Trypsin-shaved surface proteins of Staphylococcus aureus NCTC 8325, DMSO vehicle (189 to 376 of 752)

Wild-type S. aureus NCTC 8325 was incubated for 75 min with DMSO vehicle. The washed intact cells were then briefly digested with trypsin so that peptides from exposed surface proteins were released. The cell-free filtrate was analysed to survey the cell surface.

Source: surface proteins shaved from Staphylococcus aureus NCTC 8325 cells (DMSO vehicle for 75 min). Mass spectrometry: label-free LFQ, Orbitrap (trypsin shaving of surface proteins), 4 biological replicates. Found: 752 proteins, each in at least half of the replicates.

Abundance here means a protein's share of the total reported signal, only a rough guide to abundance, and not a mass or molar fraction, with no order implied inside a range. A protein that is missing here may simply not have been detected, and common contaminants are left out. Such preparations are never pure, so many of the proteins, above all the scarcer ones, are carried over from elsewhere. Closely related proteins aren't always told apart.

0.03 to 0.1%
  accD Acetyl-coenzyme A carboxylase carboxyl transferase subunit beta
  ahpF Alkyl hydroperoxide reductase subunit F
  ald1 Alanine dehydrogenase 1
  atpG ATP synthase gamma chain
  azo1 FMN-dependent NADPH-azoreductase
  clpX ATP-dependent Clp protease ATP-binding subunit ClpX
  cntA Metal-staphylopine-binding protein CntA
  dagK Diacylglycerol kinase
  ddl D-alanine--D-alanine ligase
  dltA D-alanine--D-alanyl carrier protein ligase
  dnaA Chromosomal replication initiator protein DnaA
  fbp Fructose-1,6-bisphosphatase class 3
  femA Aminoacyltransferase FemA
  femX Lipid II:glycine glycyltransferase
  fmt Methionyl-tRNA formyltransferase
  ftsH ATP-dependent zinc metalloprotease FtsH
  gatC Aspartyl/glutamyl-tRNA(Asn/Gln) amidotransferase subunit C
  glmM Phosphoglucosamine mutase
  glmU Bifunctional protein GlmU
  glpK Glycerol kinase
  glyA Serine hydroxymethyltransferase
  gpsA Glycerol-3-phosphate dehydrogenase [NAD(P)+]
  gpsB Cell cycle protein GpsB
  gtaB UTP--glucose-1-phosphate uridylyltransferase
  guaA GMP synthase [glutamine-hydrolyzing]
  gyrA DNA gyrase subunit A
  gyrB DNA gyrase subunit B
  hemL1 Glutamate-1-semialdehyde 2,1-aminomutase 1
  hslU ATP-dependent protease ATPase subunit HslU
  hutG Formimidoylglutamase
  hutU Urocanate hydratase
  ldh2 L-lactate dehydrogenase 2
  lip2 Lipase 2
  metG Methionine--tRNA ligase
  msrB Peptide methionine sulfoxide reductase MsrB
  murB UDP-N-acetylenolpyruvoylglucosamine reductase
  murD UDP-N-acetylmuramoylalanine--D-glutamate ligase
  murF UDP-N-acetylmuramoyl-tripeptide--D-alanyl-D-alanine ligase
  murG UDP-N-acetylglucosamine--N-acetylmuramyl-(pentapeptide) pyrophosphoryl-undecaprenol N-acetylglucosamine transferase
  pgk Phosphoglycerate kinase
  pheT Phenylalanine--tRNA ligase beta subunit
  ptsG PTS system glucose-specific EIICBA component
  purB Adenylosuccinate lyase
  purL Phosphoribosylformylglycinamidine synthase subunit PurL
  recA Protein RecA
  rplR Large ribosomal subunit protein uL18
  rplS Large ribosomal subunit protein bL19
  rpmC Large ribosomal subunit protein uL29
  rpmE2 Large ribosomal subunit protein bL31B
  rpoE Probable DNA-directed RNA polymerase subunit delta
  rpoY DNA-directed RNA polymerase subunit epsilon
  rpoZ DNA-directed RNA polymerase subunit omega
  rpsD Small ribosomal subunit protein uS4
  rpsR Small ribosomal subunit protein bS18
  SAOUHSC_00336 Probable acetyl-CoA acyltransferase
  SAOUHSC_00405 Uncharacterized lipoprotein SAOUHSC_00405
  SAOUHSC_00465 Veg protein
  SAOUHSC_00467 Pur operon repressor
  SAOUHSC_00488 Cysteine synthase
  SAOUHSC_00535 Uncharacterized epimerase/dehydratase SAOUHSC_00535
  SAOUHSC_00536 Branched-chain-amino-acid aminotransferase
  SAOUHSC_00577 Mevalonate kinase, putative
  SAOUHSC_00651 DUF2179 domain-containing protein
  SAOUHSC_00656 phosphoenolpyruvate--glycerone phosphotransferase
  SAOUHSC_00675 Probable transcriptional regulatory protein SAOUHSC_00675
  SAOUHSC_00686 Uncharacterized protein
  SAOUHSC_00785 Thioredoxin reductase
  SAOUHSC_00819 Cold shock protein CspA
  SAOUHSC_00834 Thioredoxin, putative
  SAOUHSC_00849 Aminotransferase, class V superfamily, putative
  SAOUHSC_00875 Type II NADH:quinone oxidoreductase
  SAOUHSC_00906 Uncharacterized protein SAOUHSC_00906
  SAOUHSC_00912 ATP-dependent Clp protease, ATP-binding subunit ClpB
  SAOUHSC_00951 Putative phosphoesterase SAOUHSC_00951
  SAOUHSC_00963 Lipoyltransferase and lipoate-protein ligase, putative
  SAOUHSC_00985 Enoyl-CoA hydratase/isomerase family protein, putative
  SAOUHSC_01029 Phosphoenolpyruvate-protein phosphotransferase
  SAOUHSC_01105 Iron-sulphur subunit of succinate dehydrogenase, putative
  SAOUHSC_01138 Uncharacterized N-acetyltransferase SAOUHSC_01138
  SAOUHSC_01145 Penicillin-binding protein 1
  SAOUHSC_01180 Lipoprotein
  SAOUHSC_01186 protein-serine/threonine phosphatase
  SAOUHSC_01187 Serine/threonine-protein kinase PrkC
  SAOUHSC_01243 Transcription termination-antitermination factor, putative
  SAOUHSC_01287 Glutamine synthetase
  SAOUHSC_01324 Uncharacterized protein
  SAOUHSC_01430 Phosphotransferase system enzyme IIA, putative
  SAOUHSC_01487 Menaquinone biosynthesis methyltransferase, putative
  SAOUHSC_01584 Uncharacterized protein
  SAOUHSC_01652 Penicillin-binding protein 3
  SAOUHSC_01673 PhoH-like protein
  SAOUHSC_01759 Cell shape-determining protein MreC
  SAOUHSC_01782 Nudix hydrolase domain-containing protein
  SAOUHSC_01854 Maebl
  SAOUHSC_01857 FtsK domain-containing protein
  SAOUHSC_01908 NERD domain-containing protein
  SAOUHSC_01986 Staphylococcal protein
  SAOUHSC_02087 Conserved hypothetical phage protein
  SAOUHSC_02093 UPF0435 protein SAOUHSC_02093
  SAOUHSC_02121 CamS family sex pheromone protein
  SAOUHSC_02133 Nicotinate phosphoribosyltransferase
  SAOUHSC_02363 Putative aldehyde dehydrogenase
  SAOUHSC_02409 Arginase
  SAOUHSC_02417 Iron-sulfur cluster carrier protein
  SAOUHSC_02430 ABC transporter periplasmic binding protein, putative
  SAOUHSC_02579 FAD-binding domain-containing protein
  SAOUHSC_02580 N-acetylmuramoyl-L-alanine amidase, putative
  SAOUHSC_02583 Transcriptional regulator, putative
  SAOUHSC_02820 ABC transporter domain-containing protein
  SAOUHSC_02866 SSD domain-containing protein
  SAOUHSC_02929 Acetyl-CoA synthetase, putative
  SAOUHSC_02933 Betaine aldehyde dehydrogenase
  SAOUHSC_03045 Cold shock protein, putative
  sarR HTH-type transcriptional regulator SarR
  sbcC Nuclease SbcCD subunit C
  secA1 Protein translocase subunit SecA 1
  serS Serine--tRNA ligase
  srrA Transcriptional regulatory protein SrrA
  sspP Staphopain A
  tarJ Ribulose-5-phosphate reductase 1
  tpx Probable thiol peroxidase
  trxA Thioredoxin
  uvrA UvrABC system protein A
  valS Valine--tRNA ligase

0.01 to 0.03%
  aroC Chorismate synthase
  atpH ATP synthase subunit delta
  carA Carbamoyl-phosphate synthase small chain
  carB Carbamoyl phosphate synthase large chain
  cdr Coenzyme A disulfide reductase
  deoB Phosphopentomutase
  esxA Type VII secretion system extracellular protein A
  ftsA Cell division protein FtsA
  gcvH Glycine cleavage system H protein
  isaB Immunodominant staphylococcal antigen B
  lepA Elongation factor 4
  leuS Leucine--tRNA ligase
  ligA DNA ligase
  mnmA tRNA-specific 2-thiouridylase MnmA
  parC DNA topoisomerase 4 subunit A
  pgcA Phosphoglucomutase
  psuG Pseudouridine-5-phosphate glycosidase
  purH Bifunctional purine biosynthesis protein PurH
  rho Transcription termination factor Rho
  rimM Ribosome maturation factor RimM
  rnj1 Ribonuclease J 1
  rny Ribonuclease Y
  rplT Large ribosomal subunit protein bL20
  rplW Large ribosomal subunit protein uL23
  SAOUHSC_00035 Rhodanese domain-containing protein
  SAOUHSC_00049 DNA2/NAM7 helicase-like C-terminal domain-containing protein
  SAOUHSC_00074 Periplasmic binding protein, putative
  SAOUHSC_00362 NDxxF motif lipoprotein
  SAOUHSC_00555 Hydrolase, haloacid dehalogenase-like
  SAOUHSC_00603 NADP-dependent oxidoreductase domain-containing protein
  SAOUHSC_00808 DUF5067 domain-containing protein
  SAOUHSC_00851 Iron-sulfur cluster assembly SufBD family protein SAOUHSC_00851
  SAOUHSC_00997 Uncharacterized protein SAOUHSC_00997
  SAOUHSC_01058 GTP-binding protein TypA, putative
  SAOUHSC_01198 Malonyl CoA-acyl carrier protein transacylase
  SAOUHSC_01434 Dihydrofolate reductase
  SAOUHSC_01455 Dynamin N-terminal domain-containing protein
  SAOUHSC_01576 Exonuclease family
  SAOUHSC_01605 6-phosphogluconate dehydrogenase, decarboxylating
  SAOUHSC_01612 2-oxoisovalerate dehydrogenase, E1 component, beta subunit, putative
  SAOUHSC_01613 2-oxoisovalerate dehydrogenase, E1 component, alpha subunit, putative
  SAOUHSC_01626 Proline dipeptidase, putative
  SAOUHSC_01719 UPF0473 protein SAOUHSC_01719
  SAOUHSC_01734 Replication-associated recombination protein A
  SAOUHSC_01735 THIF-type NAD/FAD binding fold domain-containing protein
  SAOUHSC_01761 DUF4930 family protein
  SAOUHSC_01797 DNA polymerase
  SAOUHSC_01801 Isocitrate dehydrogenase
  SAOUHSC_01846 Acetyl-CoA synthetase, putative
  SAOUHSC_01850 Catabolite control protein A
  SAOUHSC_01868 Putative dipeptidase SAOUHSC_01868
  SAOUHSC_01968 HIT domain-containing protein
  SAOUHSC_01987 Glucosamine-6-phosphate isomerase
  SAOUHSC_02072 Conserved hypothetical phage protein
  SAOUHSC_02107 UDP-N-acetylmuramyl tripeptide synthetase, putative
  SAOUHSC_02161 MHC class II analog protein
  SAOUHSC_02554 Fe/B12 periplasmic-binding domain-containing protein
  SAOUHSC_02684 Assimilatory nitrite reductase
  SAOUHSC_02699 Amino acid ABC transporter substrate-binding protein
  SAOUHSC_02742 Amino acid transporter, putative
  SAOUHSC_02849 Pyruvate oxidase, putative
  topB DNA topoisomerase 3
  tyrS Tyrosine--tRNA ligase
  walR Transcriptional regulatory protein WalR